## Pseudomonas putida PP_2387 SGNH/GDSL hydrolase family protein

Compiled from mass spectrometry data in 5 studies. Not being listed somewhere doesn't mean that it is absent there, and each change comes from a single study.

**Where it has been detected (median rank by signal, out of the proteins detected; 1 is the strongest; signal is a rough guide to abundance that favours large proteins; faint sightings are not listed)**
cultured cells; rank 1400 of 2200 (3 studies, 1100 to 1500)

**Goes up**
engineered Pseudomonas putida KT2440 strain 2162 cells; gacA deletion vs parent strain: quantified only in gacA deletion (n=4)

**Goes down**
Pseudomonas putida KT2440 strain HGL0640 cultured in M9 glucose medium; isoprenol vs no isoprenol: 2.5-fold (n=3)
Pseudomonas putida KT2440 engineered strain 2595; 24 h vs 8 h in deepwell plates: quantified only in deepwell 8 h (n=3)
Pseudomonas putida KT2440 engineered strain 2595; 48 h vs 8 h in tubes: quantified only in tube 8 h (n=3)
Pseudomonas putida KT2440 isoprenol-producing CRISPRi strains; CRISPRi of PP_0812, PP_4189 vs control strain: 11-fold (n=3)